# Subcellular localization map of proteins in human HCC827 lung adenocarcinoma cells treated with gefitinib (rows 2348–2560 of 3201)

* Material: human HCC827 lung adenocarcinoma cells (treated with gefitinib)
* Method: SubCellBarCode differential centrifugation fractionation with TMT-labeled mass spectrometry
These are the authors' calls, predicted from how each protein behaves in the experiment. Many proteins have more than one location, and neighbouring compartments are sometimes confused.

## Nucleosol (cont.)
gene	accession	protein name	note
PRIM1	P49642	DNA primase small subunit	
PRIM2	P49643	DNA primase large subunit	
PRKCSH	P14314	Glucosidase 2 subunit beta	annotated in UniProt as endoplasmic reticulum
PRMT1	Q99873	Protein arginine N-methyltransferase 1	
PRMT6	Q96LA8	Protein arginine N-methyltransferase 6	
PRPF38B	Q5VTL8	Pre-mRNA-splicing factor 38B	
PRPF39	Q86UA1	Pre-mRNA-processing factor 39	
PRPF40A	O75400	Pre-mRNA-processing factor 40 homolog A	
PRR12	Q9ULL5	Proline-rich protein 12	
PRR14L	Q5THK1	Protein PRR14L	
PRRX2	Q99811	Paired mesoderm homeobox protein 2	
PSME3	P61289	Proteasome activator complex subunit 3	
PSPC1	Q8WXF1	Paraspeckle component 1	
PUF60	Q9UHX1	Poly(U)-binding-splicing factor PUF60	
PUS3	Q9BZE2	tRNA pseudouridine(38/39) synthase	
PYGO2	Q9BRQ0	Pygopus homolog 2	
QKI	Q96PU8	KH domain-containing RNA-binding protein QKI	
QSER1	Q2KHR3	Glutamine and serine-rich protein 1	
RAD18	Q9NS91	E3 ubiquitin-protein ligase RAD18	
RAD50	Q92878	DNA repair protein RAD50	
RAD54L2	Q9Y4B4	Helicase ARIP4	
RAD9A	Q99638	Cell cycle checkpoint control protein RAD9A	
RANBP3	Q9H6Z4	Ran-binding protein 3	
RARA	P10276	Retinoic acid receptor alpha	
RARG	P13631	Retinoic acid receptor gamma	
RAVER1	Q8IY67	Ribonucleoprotein PTB-binding 1	
RBBP5	Q15291	Retinoblastoma-binding protein 5	
RBBP6	Q7Z6E9	E3 ubiquitin-protein ligase RBBP6	
RBBP7	Q16576	Histone-binding protein RBBP7	
RBBP8	Q99708	DNA endonuclease RBBP8	
RBL1	P28749	Retinoblastoma-like protein 1	
RBL2	Q08999	Retinoblastoma-like protein 2	
RBM25	P49756	RNA-binding protein 25	
RBM26	Q5T8P6	RNA-binding protein 26	
RBM27	Q9P2N5	RNA-binding protein 27	
RBM33	Q96EV2	RNA-binding protein 33	
RBPJ	Q06330	Recombining binding protein suppressor of hairless	
RCN1	Q15293	Reticulocalbin-1	annotated in UniProt as endoplasmic reticulum
RCN3	Q96D15	Reticulocalbin-3	annotated in UniProt as endoplasmic reticulum
RCOR1	Q9UKL0	REST corepressor 1	
RCOR3	Q9P2K3	REST corepressor 3	
REXO1	Q8N1G1	RNA exonuclease 1 homolog	
RFX7	Q2KHR2	DNA-binding protein RFX7	
RFXAP	O00287	Regulatory factor X-associated protein	
RMDN1	Q96DB5	Regulator of microtubule dynamics protein 1	annotated in UniProt as cytoplasm and cytoskeleton
RMI1	Q9H9A7	RecQ-mediated genome instability protein 1	
RNF220	Q5VTB9	E3 ubiquitin-protein ligase RNF220	
RNMT	O43148	mRNA cap guanine-N(7) methyltransferase	
RPA1	P27694	Replication protein A 70 kDa DNA-binding subunit	
RPP14	O95059	Ribonuclease P protein subunit p14	
RPRD2	Q5VT52	Regulation of nuclear pre-mRNA domain-containing protein 2	
RPUSD2	Q8IZ73	Pseudouridylate synthase RPUSD2	
RSRC1	Q96IZ7	Serine/Arginine-related protein 53	
RSRC2	Q7L4I2	Arginine/serine-rich coiled-coil protein 2	
RTCB	Q9Y3I0	RNA-splicing ligase RtcB homolog	
RTF1	Q92541	RNA polymerase-associated protein RTF1 homolog	
RXRB	P28702	Retinoic acid receptor RXR-beta	
RYBP	Q8N488	RING1 and YY1-binding protein	
S100PBP	Q96BU1	S100P-binding protein	
SCAF4	O95104	SR-related and CTD-associated factor 4	
SCAF8	Q9UPN6	SR-related and CTD-associated factor 8	
SCML2	Q9UQR0	Sex comb on midleg-like protein 2	
SCPEP1	Q9HB40	Retinoid-inducible serine carboxypeptidase	annotated in UniProt as secreted
SENP6	Q9GZR1	Sentrin-specific protease 6	
SERPINH1	P50454	Serpin H1	annotated in UniProt as endoplasmic reticulum
SET	Q01105	Protein SET	
SETD1A	O15047	Histone-lysine N-methyltransferase SETD1A	
SETDB1	Q15047	Histone-lysine N-methyltransferase SETDB1	
SF1	Q15637	Splicing factor 1	
SFMBT1	Q9UHJ3	Scm-like with four MBT domains protein 1	
SFPQ	P23246	Splicing factor, proline- and glutamine-rich	
SFSWAP	Q12872	Splicing factor, suppressor of white-apricot homolog	
SIL1	Q9H173	Nucleotide exchange factor SIL1	annotated in UniProt as endoplasmic reticulum
SIPA1L3	O60292	Signal-induced proliferation-associated 1-like protein 3	annotated in UniProt as apical cell membrane
SIRT1	Q96EB6	NAD-dependent protein deacetylase sirtuin-1	
SIRT6	Q8N6T7	NAD-dependent protein deacylase sirtuin-6	
SIX4	Q9UIU6	Homeobox protein SIX4	
SIX5	Q8N196	Homeobox protein SIX5	
SKIL	P12757	Ski-like protein	
SKP2	Q13309	S-phase kinase-associated protein 2	
SLC4A1AP	Q9BWU0	Kanadaptin	
SMARCAD1	Q9H4L7	SWI/SNF-related matrix-associated actin-dependent regulator of chromatin subfamily A containing DEAD/H box 1	
SMARCC1	Q92922	SWI/SNF complex subunit SMARCC1	
SMARCE1	Q969G3	SWI/SNF-related matrix-associated actin-dependent regulator of chromatin subfamily E member 1	
SMCHD1	A6NHR9	Structural maintenance of chromosomes flexible hinge domain-containing protein 1	
SMPDL3A	Q92484	Cyclic GMP-AMP phosphodiesterase SMPDL3A	annotated in UniProt as secreted
SNAPC1	Q16533	snRNA-activating protein complex subunit 1	
SNAPC4	Q5SXM2	snRNA-activating protein complex subunit 4	
SND1	Q7KZF4	Staphylococcal nuclease domain-containing protein 1	
SP1	P08047	Transcription factor Sp1	
SP4	Q02446	Transcription factor Sp4	
SPDL1	Q96EA4	Protein Spindly	
SPIN1	Q9Y657	Spindlin-1	
SPTAN1	Q13813	Spectrin alpha chain, non-erythrocytic 1	annotated in UniProt as cytoplasm and cytoskeleton
SPTBN1	Q01082	Spectrin beta chain, non-erythrocytic 1	annotated in UniProt as cytoplasm and cytoskeleton
SREK1	Q8WXA9	Splicing regulatory glutamine/lysine-rich protein 1	
SRRM1	Q8IYB3	Serine/arginine repetitive matrix protein 1	
SRRM2	Q9UQ35	Serine/arginine repetitive matrix protein 2	
SRRT	Q9BXP5	Serrate RNA effector molecule homolog	
SRSF11	Q05519	Serine/arginine-rich splicing factor 11	
SRSF2	Q01130	Serine/arginine-rich splicing factor 2	
SS18	Q15532	Protein SSXT	
SSBP4	Q9BWG4	Single-stranded DNA-binding protein 4	
STARD7	Q9NQZ5	StAR-related lipid transfer protein 7, mitochondrial	annotated in UniProt as mitochondrion
STK35	Q8TDR2	Serine/threonine-protein kinase 35	
SUGP1	Q8IWZ8	SURP and G-patch domain-containing protein 1	
SUMF2	Q8NBJ7	Inactive C-alpha-formylglycine-generating enzyme 2	annotated in UniProt as endoplasmic reticulum
SUMO1	P63165	Small ubiquitin-related modifier 1	
SUMO3	P55854	Small ubiquitin-related modifier 3	
SUOX	P51687	Sulfite oxidase, mitochondrial	annotated in UniProt as mitochondrion
SUPT5H	O00267	Transcription elongation factor SPT5	
TACC1	O75410	Transforming acidic coiled-coil-containing protein 1	
TAF2	Q6P1X5	Transcription initiation factor TFIID subunit 2	
TAF3	Q5VWG9	Transcription initiation factor TFIID subunit 3	
TAF4	O00268	Transcription initiation factor TFIID subunit 4	
TAF5	Q15542	Transcription initiation factor TFIID subunit 5	
TAF6	P49848	Transcription initiation factor TFIID subunit 6	
TCEA2	Q15560	Transcription elongation factor A protein 2	
TCERG1	O14776	Transcription elongation regulator 1	
TCOF1	Q13428	Treacle protein	
TERF2IP	Q9NYB0	Telomeric repeat-binding factor 2-interacting protein 1	
TET2	Q6N021	Methylcytosine dioxygenase TET2	
TFDP2	Q14188	Transcription factor Dp-2	
THRA	P10827	Thyroid hormone receptor alpha	
TIAL1	Q01085	Nucleolysin TIAR	
TIMM13	Q9Y5L4	Mitochondrial import inner membrane translocase subunit Tim13	annotated in UniProt as mitochondrion
TIMM8A	O60220	Mitochondrial import inner membrane translocase subunit Tim8 A	annotated in UniProt as mitochondrion
TIMM8B	Q9Y5J9	Mitochondrial import inner membrane translocase subunit Tim8 B	annotated in UniProt as mitochondrion
TLE1	Q04724	Transducin-like enhancer protein 1	
TLK1	Q9UKI8	Serine/threonine-protein kinase tousled-like 1	
TLK2	Q86UE8	Serine/threonine-protein kinase tousled-like 2	
TOPBP1	Q92547	DNA topoisomerase 2-binding protein 1	
TOX4	O94842	TOX high mobility group box family member 4	
TP53	P04637	Cellular tumor antigen p53	
TP53BP1	Q12888	TP53-binding protein 1	
TRIAP1	O43715	TP53-regulated inhibitor of apoptosis 1	annotated in UniProt as mitochondrion
TRIM24	O15164	Transcription intermediary factor 1-alpha	
TRIM38	O00635	E3 ubiquitin-protein ligase TRIM38	annotated in UniProt as cytoplasm
TRMT1	Q9NXH9	tRNA (guanine(26)-N(2))-dimethyltransferase	
TRNAU1AP	Q9NX07	tRNA selenocysteine 1-associated protein 1	
TRPS1	Q9UHF7	Zinc finger transcription factor Trps1	
TSEN2	Q8NCE0	tRNA-splicing endonuclease subunit Sen2	
TSEN34	Q9BSV6	tRNA-splicing endonuclease subunit Sen34	
TSEN54	Q7Z6J9	tRNA-splicing endonuclease subunit Sen54	
TTC19	Q6DKK2	Tetratricopeptide repeat protein 19, mitochondrial	annotated in UniProt as mitochondrion
TWSG1	Q9GZX9	Twisted gastrulation protein homolog 1	annotated in UniProt as secreted
TXNDC12	O95881	Thioredoxin domain-containing protein 12	annotated in UniProt as endoplasmic reticulum
TXNDC5	Q8NBS9	Thioredoxin domain-containing protein 5	annotated in UniProt as endoplasmic reticulum
U2AF1	Q01081	Splicing factor U2AF 35 kDa subunit	
U2AF2	P26368	Splicing factor U2AF 65 kDa subunit	
UBAP2L	Q14157	Ubiquitin-associated protein 2-like	
UGGT1	Q9NYU2	UDP-glucose:glycoprotein glucosyltransferase 1	annotated in UniProt as endoplasmic reticulum
UHRF2	Q96PU4	E3 ubiquitin-protein ligase UHRF2	
UNK	Q9C0B0	RING finger protein unkempt homolog	annotated in UniProt as cytoplasm
USP1	O94782	Ubiquitin carboxyl-terminal hydrolase 1	
USP11	P51784	Ubiquitin carboxyl-terminal hydrolase 11	
USP28	Q96RU2	Ubiquitin carboxyl-terminal hydrolase 28	
USP3	Q9Y6I4	Ubiquitin carboxyl-terminal hydrolase 3	
USP34	Q70CQ2	Ubiquitin carboxyl-terminal hydrolase 34	
USP37	Q86T82	Ubiquitin carboxyl-terminal hydrolase 37	
USP48	Q86UV5	Ubiquitin carboxyl-terminal hydrolase 48	
USP7	Q93009	Ubiquitin carboxyl-terminal hydrolase 7	
VPS41	P49754	Vacuolar protein sorting-associated protein 41 homolog	annotated in UniProt as endosome membrane and late endosome membrane
VRK1	Q99986	Serine/threonine-protein kinase VRK1	
WAC	Q9BTA9	WW domain-containing adapter protein with coiled-coil	
WBP11	Q9Y2W2	WW domain-binding protein 11	
WBP4	O75554	WW domain-binding protein 4	
WDHD1	O75717	WD repeat and HMG-box DNA-binding protein 1	
WRNIP1	Q96S55	ATPase WRNIP1	
XRCC1	P18887	DNA repair protein XRCC1	
XRN1	Q8IZH2	5'-3' exoribonuclease 1	annotated in UniProt as cytoplasm
YEATS2	Q9ULM3	YEATS domain-containing protein 2	
YY1	P25490	Transcriptional repressor protein YY1	
ZBTB14	O43829	Zinc finger and BTB domain-containing protein 14	
ZBTB5	O15062	Zinc finger and BTB domain-containing protein 5	
ZC3H7A	Q8IWR0	Zinc finger CCCH domain-containing protein 7A	
ZC3HC1	Q86WB0	Zinc finger C3HC-type protein 1	
ZFYVE16	Q7Z3T8	Zinc finger FYVE domain-containing protein 16	annotated in UniProt as cytoplasm and early endosome membrane
ZFYVE9	O95405	Zinc finger FYVE domain-containing protein 9	annotated in UniProt as cytoplasm and early endosome membrane
ZHX1	Q9UKY1	Zinc fingers and homeoboxes protein 1	
ZHX2	Q9Y6X8	Zinc fingers and homeoboxes protein 2	
ZHX3	Q9H4I2	Zinc fingers and homeoboxes protein 3	
ZMIZ2	Q8NF64	Zinc finger MIZ domain-containing protein 2	
ZMYM2	Q9UBW7	Zinc finger MYM-type protein 2	
ZMYM6	O95789	Zinc finger MYM-type protein 6	
ZNF131	P52739	Zinc finger protein 131	
ZNF143	P52747	Zinc finger protein 143	
ZNF185	O15231	Zinc finger protein 185	annotated in UniProt as cytoplasm and cytoskeleton
ZNF207	O43670	BUB3-interacting and GLEBS motif-containing protein ZNF207	
ZNF217	O75362	Zinc finger protein 217	
ZNF239	Q16600	Zinc finger protein 239	
ZNF3	P17036	Zinc finger protein 3	
ZNF318	Q5VUA4	Zinc finger protein 318	
ZNF33A	Q06730	Zinc finger protein 33A	
ZNF414	Q96IQ9	Zinc finger protein 414	
ZNF446	Q9NWS9	Zinc finger protein 446	
ZNF460	Q14592	Zinc finger protein 460	
ZNF579	Q8NAF0	Zinc finger protein 579	
ZNF598	Q86UK7	E3 ubiquitin-protein ligase ZNF598	annotated in UniProt as cytoplasm and cytosol
ZNF609	O15014	Zinc finger protein 609	
ZNF618	Q5T7W0	Zinc finger protein 618	
ZNF622	Q969S3	Cytoplasmic 60S subunit biogenesis factor ZNF622	
ZNF654	Q8IZM8	Zinc finger protein 654	
ZNF830	Q96NB3	Zinc finger protein 830	
ZZZ3	Q8IYH5	ZZ-type zinc finger-containing protein 3	

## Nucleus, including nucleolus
symbol	protein id	protein
AATF	Q9NY61	Protein AATF
ABT1	Q9ULW3	Activator of basal transcription 1
ADAR	P55265	Double-stranded RNA-specific adenosine deaminase
AHCTF1	Q8WYP5	Protein ELYS
ATAD2	Q6PL18	ATPase family AAA domain-containing protein 2
ATAD2B	Q9ULI0	ATPase family AAA domain-containing protein 2B
ATAD5	Q96QE3	ATPase family AAA domain-containing protein 5
BAZ1B	Q9UIG0	Tyrosine-protein kinase BAZ1B